## Plexin-A2 (PLXNA2) in Homo sapiens

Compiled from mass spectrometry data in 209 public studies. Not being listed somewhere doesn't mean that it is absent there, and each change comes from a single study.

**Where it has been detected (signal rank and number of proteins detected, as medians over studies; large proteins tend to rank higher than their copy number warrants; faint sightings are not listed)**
• iPSC-derived neuronal cells | no. 470 of 7600 (1 study)
• endothelial cells | no. 370 of 4300 (1 study)
• hippocampal graft (Homo sapiens with Mus musculus) | no. 680 of 7600 (1 study)
• lung microvascular endothelial cells | no. 580 of 4600 (1 study)
• OV81.2 cells | no. 780 of 7200 (1 study)
• iPSC-derived cortical neurons | no. 680 of 4600 (1 study)
• dermal microvascular endothelial cells | no. 1000 of 6500 (1 study)
• testis | no. 580 of 2000 (1 study)
• prefrontal cortex | no. 1200 of 8500 (1 study)
• white matter | no. 1200 of 6900 (1 study)
• TT cells | no. 1600 of 8100 (1 study)
• NCI-H660 cells | no. 1900 of 9500 (1 study)
• iPSC-derived neural cells | no. 1900 of 8300 (1 study)
• ileum | no. 1300 of 3500 (1 study)
• AGS cells | no. 1600 of 5200 (2 studies, 1500 to 1600)
• decidua | no. 960 of 1900 (1 study)
• iPSC-derived neural stem cells (Homo sapiens with Dengue virus) | no. 890 of 1500 (1 study)
• cortical organoids | no. 1700 of 5400 (2 studies, 860 to 2600)
• umbilical vein endothelial cells | no. 1800 of 5900 (3 studies, 1700 to 2500)
• iPSC-derived neural stem cells (Homo sapiens with Zika virus) | no. 910 of 1500 (1 study)
• placenta barrier model | no. 2000 of 7000 (1 study)
• blood outgrowth endothelial cells | no. 2200 of 8300 (1 study)
• iPSC-derived neural stem cells | no. 970 of 1500 (1 study)
• N/TERT-1 keratinocytes | no. 2100 of 6900 (1 study)
• brain | no. 1800 of 4700 (3 studies, 1800 to 3900)
• cultured breast cell line | no. 2200 of 6900 (1 study)
• aortic endothelial cells | no. 2100 of 6100 (2 studies, 1100 to 3000)
• endothelial colony forming cells | no. 2400 of 8300 (1 study)
• parietal cortex | no. 1600 of 3700 (1 study)
• embryoid bodies | no. 1900 of 4700 (1 study)
• SCaBER cells | no. 2000 of 5400 (1 study)
• HT-1080 cells | no. 2600 of 8900 (1 study)
• dermal lymphatic endothelial cells | no. 2000 of 4600 (1 study)
• brain microvascular endothelial cells | no. 2200 of 5300 (3 studies, 2100 to 2400)
• exocrine pancreas | no. 2300 of 5800 (2 studies, 2000 to 2600)
• cardiac organoids | no. 2400 of 6600 (1 study)
• EA.hy926 cells | no. 2800 of 7900 (2 studies, 2600 to 2900)
• cardiac endothelial cells | no. 2900 of 8400 (1 study)
• HCCLM3 cells | no. 2400 of 5800 (1 study)
• temporal lobe | no. 2000 of 3800 (1 study)
• OV231 cells | no. 2700 of 7200 (1 study)
• SH-SY5Y cells | no. 3000 of 8400 (9 studies, middle half 2700 to 4000)
• BE(2)-C cells | no. 2800 of 7400 (1 study)
• HUVEC | no. 2600 of 6300 (6 studies, 1100 to 4600)
• Mast97 cells | no. 3100 of 8700 (1 study)
• medulloblastoma | no. 3000 of 8200 (1 study)
• heart left ventricle | no. 2500 of 5500 (3 studies, 1100 to 5100)
• medulloblastoma tumor | no. 3100 of 8300 (1 study)
• ACH-3P cells | no. 1700 of 2600 (1 study)
• iPSC-derived neurons | no. 2800 of 6900 (5 studies, 2000 to 5200)
• BeWo b30 cells | no. 2200 of 4000 (1 study)
• coronary artery endothelial cells | no. 2400 of 4700 (3 studies, 1200 to 2800)
• occipital cortex | no. 2100 of 3800 (1 study)
• frontal cortex | no. 2200 of 3900 (4 studies, 1800 to 3200)
• pluripotent stem cell-derived neurons | no. 2200 of 4100 (1 study)
• perirhinal cortex | no. 2400 of 4900 (1 study)
• entorhinal cortex | no. 2400 of 4800 (1 study)
• lung endothelial cells | no. 3200 of 8500 (1 study)
• esophagus | no. 2700 of 6000 (1 study)
• iPSC-derived cardiac cells | no. 2900 of 6800 (1 study)
• brain endothelial cells | no. 3300 of 8500 (1 study)
• kidney endothelial cells | no. 3300 of 8500 (1 study)
• cerebral cortex | no. 2700 of 5600 (3 studies, 2200 to 2900)
• frontal lobe | no. 2000 of 3000 (1 study)
• HaCaT cells | no. 3400 of 8400 (3 studies, 1500 to 4900)
• 1321N1 cells | no. 3800 of 11000 (1 study)
• iPSC-derived podocytes | no. 2200 of 3400 (1 study)
• temporal cortex | no. 2600 of 4800 (2 studies, 2000 to 3200)
• hTERT RPE-1 cells | no. 3200 of 7100 (1 study)
• exocrine pancreas parenchyma | no. 2900 of 5900 (1 study)
• DKFZ-BT40 cells | no. 2900 of 5600 (1 study)
• ovarian tumor | no. 3100 of 6400 (1 study)
• liver endothelial cells | no. 3700 of 8400 (1 study)
• cerebral organoids | no. 3300 of 6500 (6 studies, 2600 to 4300)
• aortic smooth muscle cells | no. 3000 of 5300 (1 study)
• telencephalic organoids | no. 3200 of 5900 (1 study)
• induced neurons | no. 3400 of 6700 (4 studies, 1100 to 3700)
• pericytes (Homo sapiens with Severe acute respiratory syndrome coronavirus 2) | no. 3400 of 6500 (1 study)
• KGN cells | no. 2700 of 4200 (2 studies, 2000 to 3500)
• neural progenitor cells | no. 3600 of 7500 (2 studies, 2900 to 4400)
• mesenchymal stem cells | no. 3300 of 6300 (1 study)
• RKO cells | no. 3700 of 7400 (1 study)
• pancreatic islets | no. 3300 of 5800 (2 studies, 2900 to 3700)
• bronchial epithelial cells | no. 3200 of 5500 (1 study)
• bronchial epithelial cells (Homo sapiens with Severe acute respiratory syndrome-related coronavirus) | no. 3200 of 5400 (1 study)
• choroid plexus organoids | no. 3600 of 6300 (1 study)
• PC-3 cells | no. 3900 of 7500 (1 study)
• pericytes (Homo sapiens with Human immunodeficiency virus 1 with Severe acute respiratory syndrome coronavirus 2) | no. 3600 of 6500 (1 study)
• HaCaT cells (Homo sapiens with Human alphaherpesvirus 1) | no. 3400 of 5800 (1 study)
• Huh7 cells | no. 4300 of 9100 (2 studies, 3000 to 5600)
• brain organoids (Homo sapiens with Oropouche virus) | no. 3300 of 5200 (1 study)
• colon goblet cells | no. 3800 of 6800 (1 study)
• GAMG cells | no. 4000 of 7400 (1 study)
• bronchial epithelial cells (Homo sapiens with Severe acute respiratory syndrome coronavirus 2) | no. 3400 of 5400 (1 study)
• cancer-associated fibroblasts | no. 3700 of 6400 (1 study)
• COR-L24 cells | no. 4300 of 8500 (1 study)
• HT-29 cells | no. 4600 of 9400 (2 studies, 2800 to 6400)
• KCNR cells | no. 4400 of 8700 (1 study)
• colon mucosa | no. 3300 of 4900 (1 study)
• U-87 MG cells | no. 4200 of 7900 (2 studies, 3500 to 5000)
• liver sinusoidal endothelial cells | no. 4000 of 6800 (1 study)
• skeletal muscle | no. 3400 of 5100 (1 study)
• iPSC-derived endothelial cells | no. 4000 of 6700 (1 study)
• NB1 cells | no. 4400 of 8300 (2 studies, 3700 to 5200)
• HEK293 cells | no. 4300 of 7500 (9 studies, middle half 2900 to 4900)
• iPSC-derived astrocytes (Homo sapiens with JC polyomavirus) | no. 4300 of 7600 (1 study)
• SK-N-BE(2) cells | no. 3800 of 6000 (1 study)
• pancreas | no. 3900 of 6200 (3 studies, 2700 to 4200)
• pericytes | no. 4000 of 6500 (1 study)
• CA1 region of hippocampus | no. 3700 of 5300 (1 study)
• SKOV3-IP1 cells | no. 4000 of 6300 (1 study)
• HFFF2 cells | no. 4100 of 6700 (1 study)
• NCI-H292 cells | no. 3900 of 6000 (1 study)
• MAST109 cells | no. 4700 of 8700 (1 study)
• MDA-MB-468 cells | no. 5300 of 11000 (1 study)
• MCF10A cells | no. 4500 of 7400 (3 studies, 3300 to 5300)
• fibroblasts | no. 4400 of 7000 (2 studies, 4300 to 4600)
• A549 cells | no. 4700 of 7500 (5 studies, 2900 to 5400)
• fibroblasts (Homo sapiens with Human betaherpesvirus 5) | no. 4500 of 6900 (1 study)
• MDA-MB-231 cells | no. 5300 of 9400 (3 studies, 4100 to 5800)
• iPSC-derived dopaminergic neurons | no. 5200 of 8800 (1 study)
• iPSC-derived macrophages | no. 5300 of 9100 (1 study)
• KYSE-270 cells | no. 5100 of 8300 (1 study)
• transplanted colon organoids | no. 4600 of 6700 (1 study)
• fibroblasts (Homo sapiens with Murine respirovirus) | no. 4800 of 7300 (1 study)
• OVCAR-3 cells | no. 4900 of 7300 (1 study)
• foreskin fibroblasts | no. 5500 of 8800 (1 study)
• colon organoids | no. 5100 of 7400 (1 study)
• urothelial cells | no. 5100 of 7500 (1 study)
• urothelial cells (Homo sapiens with BK polyomavirus) | no. 5200 of 7500 (1 study)
• A549 cells (Homo sapiens with Influenza A virus) | no. 5700 of 8600 (1 study)
• LS180 cells | no. 6500 of 11000 (1 study)
• SK-MEL-28 cells | no. 6500 of 11000 (1 study)
• embryonic stem cells | no. 6000 of 9200 (2 studies, 5900 to 6100)
• lentoid bodies | no. 5900 of 8700 (1 study)
• iPSC-derived cardiomyocytes | no. 7000 of 11000 (1 study)

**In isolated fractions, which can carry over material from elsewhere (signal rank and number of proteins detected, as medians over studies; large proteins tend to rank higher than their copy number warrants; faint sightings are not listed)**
• HaCaT cells, cell surface | no. 10 of 1100 (1 study)
• HFFF-TERT fibroblasts, cell surface | no. 100 of 1900 (2 studies, 90 to 120)
• N/TERT keratinocytes, cell surface | no. 160 of 2800 (1 study)
• pancreatic stellate cells, cell surface | no. 130 of 1800 (1 study)
• PANC-1 cells, cell surface | no. 130 of 1400 (1 study)
• HF-TERT fibroblasts, cell surface (Homo sapiens with human cytomegalovirus) | no. 170 of 1700 (1 study)
• plasma cells, cell surface | no. 290 of 3500 (1 study)
• SUP-B15 cells, cell surface | no. 290 of 2300 (1 study)
• fibroblasts, culture medium | no. 250 of 1300 (1 study)
• fetal cortex cerebroids, insoluble extracellular matrix fraction | no. 350 of 2500 (1 study)
• NBL-S cells, plasma membrane | no. 720 of 4800 (1 study)
• LAPC-4 cells, extracellular vesicles | no. 860 of 5600 (1 study)
• RPMI 8226 cells, cell surface | no. 660 of 2900 (2 studies, 610 to 720)
• neuroblastoma xenograft, plasma membrane | no. 830 of 4400 (1 study)
• iPSC-derived astrocytes, extracellular vesicles | no. 780 of 3600 (1 study)
• T128 cells, cell surface | no. 700 of 2800 (1 study)
• NLF cells, plasma membrane | no. 960 of 4300 (1 study)
• iPSC-derived astrocytes, extracellular vesicles (Homo sapiens with JC polyomavirus) | no. 900 of 3600 (1 study)
• NB-EBC1 cells, plasma membrane | no. 1200 of 5000 (1 study)
• SK-N-BE(2)-C cells, plasma membrane | no. 1400 of 4900 (1 study)
• angular gyrus, sarkosyl-insoluble fraction | no. 2200 of 7500 (1 study)

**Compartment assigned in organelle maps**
• plasma membrane | NCI-H322 cells, liver, iNeurons
• endoplasmic reticulum (UniProt gives cell membrane) | SGBS adipocytes

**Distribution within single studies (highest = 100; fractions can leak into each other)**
• HCC1187 cells 100, HCC1954 cells 26, HCC1937 cells 24, HCC70 cells 20, down to LCC2 cells 11
• HCC1937 cells 100, SUM185PE cells 82, MDA-MB-468 cells 75, HCC2157 cells 72, down to HCC1599 cells 43
• embryoid bodies 100, foreskin fibroblasts 53, embryonic stem cells 35
• SH-4 cells 100, RPMI-7951 cells 22, SK-MEL-1 cells 20, G-361 cells 15, down to A375 cells 5
• TT cells 100, COR-L24 cells 17, KYSE-270 cells 10, SU.86.86 cells 5
• HUVEC 100, iPSC-derived endothelial cells 19
• SK-N-AS cells 100, CAL-33 cells 31, HEK293T cells 12, Jurkat cells 10
• fractions of DiFi cells: extracellular vesicles 100, heavy extracellular vesicles 8
• fractions of MDA-MB-231 cells: small extracellular vesicles 100, large extracellular vesicles 85, blebbisomes 47, motile vesicles 46

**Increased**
• long-term zinc treatment vs untreated — human 22Rv1 prostate cancer cells — 3.6x (n=3)
• IFN-beta deltaS13 10x vs mock — human A549 lung epithelial cells carrying an ISG15-promoter Renilla reporter (AIR cells) — 1.7x (n=3)
• LPS (24 h) vs untreated — differentiated polarized monolayers of human ARPE-19 cells — 1.4x (n=3)
• day 43 vs day 0 of differentiation — human cerebral organoids derived from stem cells — 1.8x (n=4)
• day 70 vs day 0 of differentiation — human cerebral organoids derived from stem cells — 2x (n=4)
• day 120 vs day 0 of differentiation — human cerebral organoids derived from stem cells — 1.7x (n=4)
• 1% O2 vs 20% O2 for 7 days — primary human coronary artery endothelial cells cultured for 7 days — 1.7x (n=5)
• cortical organoids (IDMA medium) vs undifferentiated iPSCs — 10-week cortical organoids differentiated from human induced pluripotent stem cells vs human induced pluripotent stem cells (UCLiOO017-A-1 line) — quantified only in IDMA organoid (n=3)
• cortical organoids (BrainPhys medium) vs undifferentiated iPSCs — 10-week cortical organoids differentiated from human induced pluripotent stem cells vs human induced pluripotent stem cells (UCLiOO017-A-1 line) — quantified only in BrainPhys organoid (n=3)
• Torin vs DMSO — cultured human cells (FamC set) — 1.4x (n=4)
• Torin plus CK2 inhibitor vs Torin alone — cultured human cells (FamC set) — 1.3x (n=4)
• FBL knockdown vs scrambled control, 48 h — cultured human cells — 1.5x (n=3)
• FBL knockdown vs scrambled control, 96 h — cultured human cells — 1.8x (n=3)
• 14 days of differentiation (PBS) vs undifferentiated — human neural stem cells differentiated in culture for 14 days vs human neural stem cells in culture — 3.5x (n=3)
• 3D bioreactor vs 2D plate culture, supermeres — conditioned medium of human DiFi colorectal cancer cells — quantified only in Supermere 3D (n=3)
• embryoid body differentiation vs undifferentiated stem cells — embryoid bodies differentiated from human HS980 embryonic stem cells vs human HS980 embryonic stem cells — 2.8x (n=3)
• ATPAF1, ATPAF2 and FMC1 triple knockout vs wild type — mitoplasts from human HEK293 cells — 1.7x (n=2)
• TSPAN2 overexpression vs CD63 overexpression — extracellular vesicles from human HEK-293T cells — 2.1x (n=3)
• HCMV infection (72 h) vs mock, in wild-type cells — human HFF-1 foreskin fibroblasts — 2x (n=4)
• Torin2 (24 h) vs DMSO — human HMC3 microglial cells — 1.6x (n=3)
• Ngn2-induced neurons (18 days) vs hiPSCs — human hiPSC-derived Ngn2-induced neurons vs human hiPSCs — 5.4x (n=2)
• day 1 vs day 0 of neuronal differentiation — H9 human embryonic stem cells differentiating into induced neurons by NGN2 induction — 5.6x (n=2)
• day 2 vs day 0 of neuronal differentiation — H9 human embryonic stem cells differentiating into induced neurons by NGN2 induction — 6.5x (n=2)
• day 4 vs day 0 of neuronal differentiation — H9 human embryonic stem cells differentiating into induced neurons by NGN2 induction — 5.7x (n=2)
• day 6 vs day 0 of neuronal differentiation — H9 human embryonic stem cells differentiating into induced neurons by NGN2 induction — 8x (n=2); this study has 4 more such comparisons
• day 7 of neuronal induction vs undifferentiated iPSCs — human iPSC-derived cells carrying doxycycline-inducible NGN2, cultured feeder-free — quantified only in Day 7 neurons (n=3)
• day 14 of neuronal induction vs undifferentiated iPSCs — human iPSC-derived cells carrying doxycycline-inducible NGN2, cultured feeder-free — quantified only in Day 14 neurons (n=3)
• iPSC-derived endothelial cells (day 21) vs undifferentiated iPSCs — human iPSC-derived endothelial cells vs human induced pluripotent stem cells — quantified only in iEC (n=3)
• day 17 of differentiation vs day 0 — human induced pluripotent stem cells differentiated into keratinocytes in culture — quantified only in Day 17 (n=5)
• day 3 of neuronal differentiation vs undifferentiated iPSCs — human KOLF2.1J iPSCs differentiated into neurons in culture — 12x (n=5)
• day 7 of neuronal differentiation vs undifferentiated iPSCs — human KOLF2.1J iPSCs differentiated into neurons in culture — 21x (n=5)
• day 10 of neuronal differentiation vs undifferentiated iPSCs — human KOLF2.1J iPSCs differentiated into neurons in culture — 31x (n=5)
• day 14 of neuronal differentiation vs undifferentiated iPSCs — human KOLF2.1J iPSCs differentiated into neurons in culture — 41x (n=5); this study has 2 more such comparisons
• day 4 of differentiation vs day 0 iPSCs — human Ff-I01 iPSCs differentiated into hepatocyte-like cells in 2D culture — 10x (n=2)
• day 7 of differentiation vs day 0 iPSCs — human Ff-I01 iPSCs differentiated into hepatocyte-like cells in 2D culture — 7.5x (n=3)
• day 9 of differentiation vs day 0 iPSCs — human Ff-I01 iPSCs differentiated into hepatocyte-like cells in 2D culture — 4.8x (n=3)
• day 11 of differentiation vs day 0 iPSCs — human Ff-I01 iPSCs differentiated into hepatocyte-like cells in 2D culture — 2.9x (n=3); this study has 3 more such comparisons
• CL1-5 cell line vs CL1-0 cell line — membrane proteins from human lung adenocarcinoma cell lines — 4.9x (n=3)
• day 120 vs day 40 in hSYN1::dTomato+ neurons — hSYN1::dTomato-positive cells FACS-sorted from telencephalic organoids grown from human H9 dual reporter stem cells — 2.4x (n=3)
• DOT1L inhibitor plus EZH2 inhibitor vs DMSO — human OCI-Ly18 diffuse large B cell lymphoma cells — 2.4x (n=4)
• day 3 vs day 0 of neuronal induction, 2D culture — human ReNcell neural stem cells differentiated into neurons — 2.4x (n=2)
• day 8 vs day 0 of neuronal induction, 2D culture — human ReNcell neural stem cells differentiated into neurons — 2.7x (n=2)
• day 18 vs day 0 of neuronal induction, 2D culture — human ReNcell neural stem cells differentiated into neurons — 2.1x (n=2)
• day 3 vs day 0 of neuronal induction, 3D culture — human ReNcell neural stem cells differentiated into neurons — 3.7x (n=2); this study has 2 more such comparisons
• differentiated vs undifferentiated, wild type — human SH-SY5Y neuroblastoma cells — 2.4x (n=3)
• FT671 vs DMSO, undifferentiated — human SH-SY5Y neuroblastoma cells — 1.8x (n=3)
• retinoic acid in 10% FBS for 6 days vs undifferentiated — human SH-SY5Y neuroblastoma cells — 1.6x (n=3)
• retinoic acid in 3% FBS for 6 days vs undifferentiated — human SH-SY5Y neuroblastoma cells — 1.8x (n=3)
• DOT1L inhibitor plus EZH2 inhibitor vs DMSO — human SU-DHL-6 diffuse large B cell lymphoma cells — quantified only in Combination (n=4)
• day 60 vs day 40 — intact dorsal forebrain-enriched telencephalic organoids grown from human H9 embryonic stem cells — 1.8x (n=3)
• day 90 vs day 60 — intact dorsal forebrain-enriched telencephalic organoids grown from human H9 embryonic stem cells — 1.6x (n=3)

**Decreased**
• 6 Gy irradiation (48 h) vs untreated, in PBRM1 knockout cells — human 1BR3-hTERT immortalized fibroblasts — 2x (n=2)
• 22Rv1 prostate cancer cells vs benign RWPE-1 cells, both in MEM — human 22Rv1 prostate cancer cells vs human RWPE-1 benign prostate epithelial cells — 1.9x (n=3)
• TGS1 knockdown vs control shRNA — human acute myeloid leukaemia cells — 2.7x (n=3)
• neoplastic parenchyma vs histologically healthy acinar parenchyma — microdissected parenchymal regions of pancreas from pancreatic ductal adenocarcinoma patients — 3.6x (n=9)
• TGFB1 (10 ng/mL, 48 h) vs untreated — human HCCLM3 hepatocellular carcinoma cells — 1.6x (n=3)
• SDHA knockout vs control — human HEK293 cells — 1.8x (n=3)
• hypoxia (1% O2, 1 week) vs normoxia (21% O2) — human HEK293 wild-type cells — 1.6x (n=3)
• vaccinia virus infection (18 h) vs mock — human HFFF-TERT fibroblasts, cell-surface glycoprotein enrichment — 1.3x (n=2)
• replicative senescent vs proliferative — NP-40-insoluble fraction of human IMR90 lung fibroblasts — quantified only in Proliferative (n=4)
• differentiation day 2 (48 h) vs proliferating myoblasts (day -1) — immortalized human KM155C25 skeletal muscle satellite cells — 1.4x (n=3)
• differentiation day 3 (72 h) vs proliferating myoblasts (day -1) — immortalized human KM155C25 skeletal muscle satellite cells — 1.4x (n=3)
• differentiation day 4 (96 h) vs proliferating myoblasts (day -1) — immortalized human KM155C25 skeletal muscle satellite cells — 1.6x (n=3)
• LNCaP prostate cancer cells vs benign RWPE-1 cells, both in MEM — human LNCaP prostate cancer cells vs human RWPE-1 benign prostate epithelial cells — 3.3x (n=3)
• large cell carcinoma vs adenocarcinoma — early-stage non-small cell lung cancer tumours — 1.5x (n=22)
• long-term estrogen-deprived (LTED) vs parental, both serum-starved and unstimulated — human MCF7 breast cancer cells — quantified only in parental 0 min (n=3)
• long-term estrogen-deprived (LTED) cells in their own estrogen-free medium vs parental cells in normal medium — human MCF7 breast cancer cells — quantified only in parental (n=3)
• tamoxifen-resistant (TAMR) cells with 4-hydroxytamoxifen vs parental cells in normal medium — human MCF7 breast cancer cells — quantified only in parental (n=3)
• radioresistant vs parental (radiosensitive) — human MDA-MB-231 triple-negative breast cancer cells — 5.7x (n=3)
• PC3 prostate cancer cells vs benign RWPE-1 cells, both in MEM — human PC3 prostate cancer cells vs human RWPE-1 benign prostate epithelial cells — 2.2x (n=3)
• miR-143 mimic vs scrambled control miRNA — primary human retinal endothelial cells — 1.6x (n=4)
• differentiation for 10 days vs undifferentiated, wild type — human SH-SY5Y neuroblastoma cells — 3.3x (n=3)
• temozolomide for 13 days vs untreated — human U251 glioblastoma cells under continuous temozolomide treatment — 1.6x (n=5)
• TBXT-inhibiting DARPin D4 vs control DARPin E3_5, both with non-targeting sgRNA — human UM-Chor1 chordoma cells expressing Cas9 — 3.7x (n=3)
• TBXT-inhibiting DARPin D4 vs control DARPin E3_5, both with IGFBP3 knockout — human UM-Chor1 chordoma cells expressing Cas9 — 4.5x (n=3)
• reconditioning with whole blood vs decellularized — tissue-engineered human veins — 1.4x (n=15)

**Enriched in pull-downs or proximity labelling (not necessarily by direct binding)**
• anti-PD-L1 proximity biotinylation pull-down vs IgG1 isotype control — streptavidin pull-downs of surface proximity-biotinylated proteins from human BLM melanoma cells — 4.6x (n=3)
• biotinylated glycoproteins vs non-biotinylated background, parental cells — cell surface of human 293T cells — 110x (n=4)

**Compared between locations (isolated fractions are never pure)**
• blood outgrowth endothelial cells vs umbilical vein endothelial cells, both untreated — Homo sapiens — 2.7x higher (n=3)
• P1 subpopulation vs unfractionated bulk sEVs — Homo sapiens cardiac progenitor cells extracellular vesicles — 4.6x higher (n=4)
• supermeres vs extracellular vesicle pellet, 2D culture — conditioned medium of human DiFi colorectal cancer cells — quantified only in EV pellet 2D (n=3)
• heavy EVs vs small EVs — conditioned medium of human DiFi colorectal cancer cells grown in a 3D hollow-fiber bioreactor — 5.1x lower (n=4)
• non-vesicular fraction vs small EVs — conditioned medium of human DiFi colorectal cancer cells grown in a 3D hollow-fiber bioreactor — quantified only in Small EVs (n=4)
• HUVECs vs iPSCs — Homo sapiens — quantified only in HUVEC (n=3)
• MoVes vs small EVs — extracellular vesicles from human MDA-MB-231 breast cancer cells — 2x lower (n=3)

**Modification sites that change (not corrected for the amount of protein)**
• S1630 phosphorylation (O75051): 14H SGK inhibitor vs DMSO, both with IGF1 — human HEK293 cells — 1.4x lower (n=3)
• S1630 phosphorylation (O75051): DYRK1A(WT)-SFB overexpression vs parental — human RPE-1 retinal pigment epithelial cells — 2.2x lower (n=4)
• S1630 phosphorylation (O75051): kinase-dead DYRK1A(K188R)-SFB vs wild-type DYRK1A-SFB overexpression — human RPE-1 retinal pigment epithelial cells — 1.4x higher (n=4)